Title: Rasl11a, Ras-like protein family member 11A, Rattus norvegicus

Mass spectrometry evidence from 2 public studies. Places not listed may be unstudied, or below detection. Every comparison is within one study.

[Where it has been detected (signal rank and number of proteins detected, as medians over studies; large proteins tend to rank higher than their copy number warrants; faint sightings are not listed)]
- glomerulus [#3100 of 6200 (1 study)]

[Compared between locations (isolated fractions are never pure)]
- Rattus norvegicus | tubules vs glomeruli, after ex vivo perifusion | quantified only in glomeruli (n=3)

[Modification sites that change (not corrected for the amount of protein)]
- S217 phosphorylation (Q6IMA3): kidney of Wistar rats | cyclosporine A (3 days) vs saline vehicle | 1.5-fold higher (n=4)